Homo sapiens CHRNB4 (Neuronal acetylcholine receptor subunit beta-4)

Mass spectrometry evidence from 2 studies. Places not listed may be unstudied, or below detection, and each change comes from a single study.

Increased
day 1 vs day 0 of neuronal differentiation — H9 human embryonic stem cells differentiating into induced neurons by NGN2 induction — 5.3x (n=2)
day 2 vs day 0 of neuronal differentiation — H9 human embryonic stem cells differentiating into induced neurons by NGN2 induction — 10x (n=2)
day 4 vs day 0 of neuronal differentiation — H9 human embryonic stem cells differentiating into induced neurons by NGN2 induction — 12x (n=2)
day 6 vs day 0 of neuronal differentiation — H9 human embryonic stem cells differentiating into induced neurons by NGN2 induction — 21x (n=2); this study has 3 more such comparisons
day 5 vs day 3 of doxycycline-induced NGN3 differentiation — human NGN3-inducible iPSC-derived neurons (NGN3m line) differentiated in culture — quantified only in Day 5 (n=3)